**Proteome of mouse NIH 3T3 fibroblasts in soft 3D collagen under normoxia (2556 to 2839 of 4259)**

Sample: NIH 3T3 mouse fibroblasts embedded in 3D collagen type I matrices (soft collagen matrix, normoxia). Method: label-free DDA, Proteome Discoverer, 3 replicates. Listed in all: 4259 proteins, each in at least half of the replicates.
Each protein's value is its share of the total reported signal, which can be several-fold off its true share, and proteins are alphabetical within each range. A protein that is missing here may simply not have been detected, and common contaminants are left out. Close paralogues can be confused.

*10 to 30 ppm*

| Gene name | Description |
| --- | --- |
| Aak1 | AP2-associated protein kinase 1 |
| Aatf | Protein AATF |
| Acp2 | Lysosomal acid phosphatase |
| Acsf3 | Malonate--CoA ligase ACSF3, mitochondrial |
| Adh7 | All-trans-retinol dehydrogenase [NAD(+)] ADH7 |
| Adissp | Adipose-secreted signaling protein |
| Ado | 2-aminoethanethiol dioxygenase |
| Aga | N(4)-(beta-N-acetylglucosaminyl)-L-asparaginase |
| Anapc2 | Anaphase-promoting complex subunit 2 |
| Ankh | Mineralization regulator ANKH |
| Ano10 | Anoctamin-10 |
| Ap1s1 | AP-1 complex subunit sigma-1A |
| Apip | Methylthioribulose-1-phosphate dehydratase |
| Apobec3 | DNA dC->dU-editing enzyme APOBEC-3 |
| Arfgap1 | ADP-ribosylation factor GTPase-activating protein 1 |
| Armc10 | Armadillo repeat-containing protein 10 |
| Arpin | Arpin |
| Atg3 | Ubiquitin-like-conjugating enzyme ATG3 |
| Atp1b3 | Sodium/potassium-transporting ATPase subunit beta-3 |
| Atp5pf | ATP synthase peripheral stalk subunit F6, mitochondrial |
| Atp6ap2 | Renin receptor |
| Aup1 | Lipid droplet-regulating VLDL assembly factor AUP1 |
| Bag5 | BAG family molecular chaperone regulator 5 |
| Bckdk | Branched-chain alpha-ketoacid dehydrogenase kinase |
| Bcl2l13 | Bcl-2-like protein 13 |
| Bicd2 | Protein bicaudal D homolog 2 |
| Bod1l | Biorientation of chromosomes in cell division protein 1-like 1 |
| Bola3 | BolA-like protein 3 |
| Brd2 | Bromodomain-containing protein 2 |
| Bud31 | Protein BUD31 homolog |
| Ccs | Copper chaperone for superoxide dismutase |
| Cd276 | CD276 antigen |
| Cdk18 | Cyclin-dependent kinase 18 |
| Cdk5rap3 | CDK5 regulatory subunit-associated protein 3 |
| Cert1 | Ceramide transfer protein |
| Chlsn | Cholesin |
| Chmp2b | Charged multivesicular body protein 2b |
| Chmp3 | Charged multivesicular body protein 3 |
| Chp1 | Calcineurin B homologous protein 1 |
| Cirbp | Cold-inducible RNA-binding protein |
| Clybl | Citramalyl-CoA lyase, mitochondrial |
| Cmc1 | COX assembly mitochondrial protein homolog |
| Cnpy3 | Protein canopy homolog 3 |
| Colec12 | Collectin-12 |
| Commd2 | COMM domain-containing protein 2 |
| Coq6 | Ubiquinone biosynthesis monooxygenase COQ6, mitochondrial |
| Cpe | Carboxypeptidase E |
| Cpne2 | Copine-2 |
| Cpsf2 | Cleavage and polyadenylation specificity factor subunit 2 |
| Creb1 | Cyclic AMP-responsive element-binding protein 1 |
| Crot | Peroxisomal carnitine O-octanoyltransferase |
| Cryzl1 | Quinone oxidoreductase-like protein 1 |
| Cthrc1 | Collagen triple helix repeat-containing protein 1 |
| Cul7 | Cullin-7 |
| Cux1 | Homeobox protein cut-like 1 |
| Dctn4 | Dynactin subunit 4 |
| Ddx20 | Probable ATP-dependent RNA helicase DDX20 |
| Ddx50 | ATP-dependent RNA helicase DDX50 |
| Dhrs7b | Dehydrogenase/reductase SDR family member 7B |
| Diaph2 | Protein diaphanous homolog 2 |
| Dimt1 | Dimethyladenosine transferase |
| Dlk1 | Protein delta homolog 1 |
| Dock1 | Dedicator of cytokinesis protein 1 |
| Dr1 | Protein Dr1 |
| Drap1 | Dr1-associated corepressor |
| Dut | Deoxyuridine 5'-triphosphate nucleotidohydrolase |
| Dynll1 | Dynein light chain 1, cytoplasmic |
| Dynlt1 | Dynein light chain Tctex-type 1 |
| Eloa | Elongin-A |
| Emb | Embigin |
| Eno3 | Beta-enolase |
| Ensa | Alpha-endosulfine |
| Epb41l1 | Band 4.1-like protein 1 |
| Erc1 | ELKS/Rab6-interacting/CAST family member 1 |
| Ethe1 | Persulfide dioxygenase ETHE1, mitochondrial |
| Exoc1 | Exocyst complex component 1 |
| Exosc4 | Exosome complex component RRP41 |
| Fads1 | Acyl-CoA (8-3)-desaturase |
| Fam91a1 | Protein FAM91A1 |
| Fbxo6 | F-box only protein 6 |
| Fdft1 | Squalene synthase |
| Fdx1 | Adrenodoxin, mitochondrial |
| Fnbp1l | Formin-binding protein 1-like |
| FRRS1 | Ferric-chelate reductase 1 |
| Gak | Cyclin-G-associated kinase |
| Gas2 | Growth arrest-specific protein 2 |
| Gcdh | Glutaryl-CoA dehydrogenase, mitochondrial |
| Gdpd1 | Lysophospholipase D GDPD1 |
| Gemin5 | Gem-associated protein 5 |
| Gmppa | Mannose-1-phosphate guanylyltransferase regulatory subunit alpha |
| Gnl2 | Nucleolar GTP-binding protein 2 |
| Gopc | Golgi-associated PDZ and coiled-coil motif-containing protein |
| Gosr2 | Golgi SNAP receptor complex member 2 |
| Gpnmb | Transmembrane glycoprotein NMB |
| Gpx8 | Probable glutathione peroxidase 8 |
| Gsdme | Gasdermin-E |
| Gstz1 | Maleylacetoacetate isomerase |
| Gtf2b | Transcription initiation factor IIB |
| Hacd3 | Very-long-chain (3R)-3-hydroxyacyl-CoA dehydratase 3 |
| Hagh | Hydroxyacylglutathione hydrolase, mitochondrial |
| Hccs | Holocytochrome c-type synthase |
| Hdac6 | Protein deacetylase HDAC6 |
| Hdac7 | Histone deacetylase 7 |
| Hdhd3 | Haloacid dehalogenase-like hydrolase domain-containing protein 3 |
| Herc4 | Probable E3 ubiquitin-protein ligase HERC4 |
| Hexim1 | Protein HEXIM1 |
| Hmgcl | Hydroxymethylglutaryl-CoA lyase, mitochondrial |
| Hook2 | Protein Hook homolog 2 |
| Hsd17b8 | (3R)-3-hydroxyacyl-CoA dehydrogenase |
| Htatsf1 | 17S U2 SnRNP complex component HTATSF1 |
| Htra2 | Serine protease HTRA2, mitochondrial |
| Ilvbl | 2-hydroxyacyl-CoA lyase 2 |
| Impa2 | Inositol monophosphatase 2 |
| Ints4 | Integrator complex subunit 4 |
| Irgm1 | Immunity-related GTPase family M protein 1 |
| Jak1 | Tyrosine-protein kinase JAK1 |
| Jup | Junction plakoglobin |
| Kdm1a | Lysine-specific histone demethylase 1A |
| Kdm3b | Lysine-specific demethylase 3B |
| Kgd4 | Alpha-ketoglutarate dehydrogenase component 4 |
| Kif3b | Kinesin-like protein KIF3B |
| Kif4 | Chromosome-associated kinesin KIF4 |
| Kntc1 | Kinetochore-associated protein 1 |
| Kpna4 | Importin subunit alpha-3 |
| L2hgdh | L-2-hydroxyglutarate dehydrogenase, mitochondrial |
| Llgl1 | Lethal(2) giant larvae protein homolog 1 |
| Lsm3 | U6 snRNA-associated Sm-like protein LSm3 |
| Lypla2 | Acyl-protein thioesterase 2 |
| Mcat | Malonyl-CoA-acyl carrier protein transacylase, mitochondrial |
| Meis2 | Homeobox protein Meis2 |
| Mepce | 7SK snRNA methylphosphate capping enzyme |
| Mettl26 | Methyltransferase-like 26 |
| Mgat1 | Alpha-1,3-mannosyl-glycoprotein 2-beta-N-acetylglucosaminyltransferase |
| Micos13 | MICOS complex subunit MIC13 |
| Mios | GATOR2 complex protein MIOS |
| Mpdu1 | Mannose-P-dolichol utilization defect 1 protein |
| Mpz | Myelin protein P0 |
| Mrpl16 | Large ribosomal subunit protein uL16m |
| Mrpl19 | Large ribosomal subunit protein bL19m |
| Mrpl24 | Large ribosomal subunit protein uL24m |
| Mrpl27 | Large ribosomal subunit protein bL27m |
| Mrpl3 | Large ribosomal subunit protein uL3m |
| Mrpl4 | Large ribosomal subunit protein uL4m |
| Mrpl44 | Large ribosomal subunit protein mL44 |
| Mrpl47 | Large ribosomal subunit protein uL29m |
| Mrpl48 | Large ribosomal subunit protein mL48 |
| Mrpl53 | Large ribosomal subunit protein mL53 |
| Mrps11 | Small ribosomal subunit protein uS11m |
| Mrps14 | Small ribosomal subunit protein uS14m |
| Mtif2 | Translation initiation factor IF-2, mitochondrial |
| Mustn1 | Musculoskeletal embryonic nuclear protein 1 |
| Mxra8 | Matrix remodeling-associated protein 8 |
| Nat2 | Arylamine N-acetyltransferase 2 |
| Ndufa12 | NADH dehydrogenase [ubiquinone] 1 alpha subcomplex subunit 12 |
| Ndufa6 | NADH dehydrogenase [ubiquinone] 1 alpha subcomplex subunit 6 |
| Ndufa8 | NADH dehydrogenase [ubiquinone] 1 alpha subcomplex subunit 8 |
| Ndufb11 | NADH dehydrogenase [ubiquinone] 1 beta subcomplex subunit 11, mitochondrial |
| Ndufb5 | NADH dehydrogenase [ubiquinone] 1 beta subcomplex subunit 5, mitochondrial |
| Ndufv2 | NADH dehydrogenase [ubiquinone] flavoprotein 2, mitochondrial |
| Nelfa | Negative elongation factor A |
| Nfatc1 | Nuclear factor of activated T-cells, cytoplasmic 1 |
| Nfib | Nuclear factor 1 B-type |
| Nit1 | Deaminated glutathione amidase |
| Nmt2 | Glycylpeptide N-tetradecanoyltransferase 2 |
| Nob1 | RNA-binding protein NOB1 |
| Nsa2 | Ribosome biogenesis protein NSA2 homolog |
| Nudt2 | Bis(5'-nucleosyl)-tetraphosphatase [asymmetrical] |
| Nup58 | Nucleoporin p58/p45 |
| Nxn | Nucleoredoxin |
| Osbpl11 | Oxysterol-binding protein-related protein 11 |
| Osbpl3 | Oxysterol-binding protein-related protein 3 |
| Osbpl9 | Oxysterol-binding protein-related protein 9 |
| Otud6b | Deubiquitinase OTUD6B |
| P2rx4 | P2X purinoceptor 4 |
| Pacs1 | Phosphofurin acidic cluster sorting protein 1 |
| Pacsin3 | Protein kinase C and casein kinase II substrate protein 3 |
| Pak1 | Serine/threonine-protein kinase PAK 1 |
| Papss2 | Bifunctional 3'-phosphoadenosine 5'-phosphosulfate synthase 2 |
| Pbrm1 | Protein polybromo-1 |
| Pcyox1l | Prenylcysteine oxidase 1-like |
| Pde1b | Dual specificity calcium/calmodulin-dependent 3',5'-cyclic nucleotide phosphodiesterase 1B |
| Pds5a | Sister chromatid cohesion protein PDS5 homolog A |
| Pelo | Protein pelota homolog |
| Phldb1 | Pleckstrin homology-like domain family B member 1 |
| Pip4k2c | Phosphatidylinositol 5-phosphate 4-kinase type-2 gamma |
| Pkd2 | Polycystin-2 |
| Ppm1f | Protein phosphatase 1F |
| Ppp1cc | Serine/threonine-protein phosphatase PP1-gamma catalytic subunit |
| Ppp1r9b | Neurabin-2 |
| Ppp4c | Serine/threonine-protein phosphatase 4 catalytic subunit |
| Ppp4r1 | Serine/threonine-protein phosphatase 4 regulatory subunit 1 |
| Prdm16 | Histone-lysine N-methyltransferase PRDM16 |
| Prpf38a | Pre-mRNA-splicing factor 38A |
| Prpf38b | Pre-mRNA-splicing factor 38B |
| Prpf39 | Pre-mRNA-processing factor 39 |
| Prps2 | Ribose-phosphate pyrophosphokinase 2 |
| Prpsap2 | Phosphoribosyl pyrophosphate synthase-associated protein 2 |
| Pter | N-acetyltaurine hydrolase |
| Pycr1 | Pyrroline-5-carboxylate reductase 1, mitochondrial |
| Rab23 | Ras-related protein Rab-23 |
| Rab9a | Ras-related protein Rab-9A |
| Rabggta | Geranylgeranyl transferase type-2 subunit alpha |
| Rap1b | Ras-related protein Rap-1b |
| Rap2b | Ras-related protein Rap-2b |
| Rbbp9 | Serine hydrolase RBBP9 |
| Rbms2 | RNA-binding motif, single-stranded-interacting protein 2 |
| Rbmx | RNA-binding motif protein, X chromosome |
| Rcl1 | RNA 3'-terminal phosphate cyclase-like protein |
| Rela | Transcription factor p65 |
| Rfc1 | Replication factor C subunit 1 |
| Rhoc | Rho-related GTP-binding protein RhoC |
| Riok3 | Serine/threonine-protein kinase RIO3 |
| Ripk1 | Receptor-interacting serine/threonine-protein kinase 1 |
| Rnaset2a | Ribonuclease T2-A |
| Rnf40 | E3 ubiquitin-protein ligase BRE1B |
| Rpa2 | Replication protein A 32 kDa subunit |
| Rpp30 | Ribonuclease P protein subunit p30 |
| Rrp1 | Ribosomal RNA processing protein 1 homolog A |
| Rrp1b | Ribosomal RNA processing protein 1 homolog B |
| Rrp7a | Ribosomal RNA-processing protein 7 homolog A |
| Rwdd1 | RWD domain-containing protein 1 |
| Rwdd4 | RWD domain-containing protein 4 |
| Scamp2 | Secretory carrier-associated membrane protein 2 |
| Sco2 | Protein SCO2 homolog, mitochondrial |
| Septin6 | Septin-6 |
| Sirt2 | NAD-dependent protein deacetylase sirtuin-2 |
| Slc25a20 | Mitochondrial carnitine/acylcarnitine carrier protein |
| Slc25a22 | Mitochondrial glutamate carrier 1 |
| Slc38a10 | Solute carrier family 38 member 10 |
| Smarcb1 | SWI/SNF-related matrix-associated actin-dependent regulator of chromatin subfamily B member 1 |
| Smndc1 | Survival of motor neuron-related-splicing factor 30 |
| Spin1 | Spindlin-1 |
| Sptlc1 | Serine palmitoyltransferase 1 |
| Stk10 | Serine/threonine-protein kinase 10 |
| Strip1 | Striatin-interacting protein 1 |
| Stx4 | Syntaxin-4 |
| Stxbp3 | Syntaxin-binding protein 3 |
| Supt4h1a | Transcription elongation factor SPT4-A |
| Syap1 | Synapse-associated protein 1 |
| Synj2bp | Synaptojanin-2-binding protein |
| Tbl2 | Transducin beta-like protein 2 |
| Thbs2 | Thrombospondin-2 |
| Thoc1 | THO complex subunit 1 |
| Thoc6 | THO complex subunit 6 homolog |
| Thoc7 | THO complex subunit 7 homolog |
| Thumpd3 | tRNA (guanine(6)-N(2))-methyltransferase THUMP3 |
| Tmed1 | Transmembrane emp24 domain-containing protein 1 |
| Tmed3 | Transmembrane emp24 domain-containing protein 3 |
| Tmed5 | Transmembrane emp24 domain-containing protein 5 |
| Tmem11 | Transmembrane protein 11, mitochondrial |
| Tmem165 | Putative divalent cation/proton antiporter TMEM165 |
| Tmem214 | Transmembrane protein 214 |
| Tmem97 | Sigma intracellular receptor 2 |
| Tmx4 | Thioredoxin-related transmembrane protein 4 |
| Tnfaip8 | Tumor necrosis factor alpha-induced protein 8 |
| Tnpo2 | Transportin-2 |
| Tns3 | Tensin-3 |
| Tom1 | Target of Myb1 membrane trafficking protein |
| Tomm20 | Mitochondrial import receptor subunit TOM20 homolog |
| Tor1b | Torsin-1B |
| Trim32 | E3 ubiquitin-protein ligase TRIM32 |
| Trio | Triple functional domain protein |
| Trip12 | E3 ubiquitin-protein ligase TRIP12 |
| Trmt5 | tRNA (guanine(37)-N(1))-methyltransferase |
| Trub1 | Pseudouridylate synthase TRUB1 |
| Ttc1 | Tetratricopeptide repeat protein 1 |
| Tuba4a | Tubulin alpha-4A chain |
| Twf2 | Twinfilin-2 |
| Ubb | Polyubiquitin-B |
| Ube2r2 | Ubiquitin-conjugating enzyme E2 R2 |
| Ubl5 | Ubiquitin-like protein 5 |
| Ubr5 | E3 ubiquitin-protein ligase UBR5 |
| Ubxn6 | UBX domain-containing protein 6 |
| Uprt | Uracil phosphoribosyltransferase homolog |
| Utp4 | U3 small nucleolar RNA-associated protein 4 homolog |
| Vps50 | Syndetin |
| Vwa8 | von Willebrand factor A domain-containing protein 8 |
| Wdr26 | WD repeat-containing protein 26 |
| Wdr45b | WD repeat domain phosphoinositide-interacting protein 3 |
| Wnk1 | Serine/threonine-protein kinase WNK1 |
| Ythdf1 | YTH domain-containing family protein 1 |
| Zc3h15 | Zinc finger CCCH domain-containing protein 15 |
| Zc3hav1 | Zinc finger CCCH-type antiviral protein 1 |
| Zw10 | Centromere/kinetochore protein zw10 homolog |